TMX1 Thioredoxin domain-containing protein in Felis catus

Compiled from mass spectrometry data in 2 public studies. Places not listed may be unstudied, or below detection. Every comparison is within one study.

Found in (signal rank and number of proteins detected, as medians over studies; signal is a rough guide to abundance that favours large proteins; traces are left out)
* oocytes  rank 440 of 3200 (1 study)
* renal medulla  rank 1200 of 2400 (1 study)
* renal cortex  rank 1400 of 2600 (1 study)